Chlorocebus sabaeus Phospholipase B-like (PLBD2) [A0A0D9S479]

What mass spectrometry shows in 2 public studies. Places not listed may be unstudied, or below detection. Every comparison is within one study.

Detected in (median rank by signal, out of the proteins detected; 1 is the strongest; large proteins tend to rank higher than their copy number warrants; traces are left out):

COS-7 cells  no. 2400 of 7900 (1 study)
Vero E6 cells  no. 2300 of 6100 (1 study)
Vero E6 cells (Chlorocebus sabaeus with Severe acute respiratory syndrome coronavirus 2)  no. 3800 of 6100 (1 study)

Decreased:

Vero E6 African green monkey kidney cells; SARS-CoV-2 infection (24 h) vs mock: 1.9x (n=3)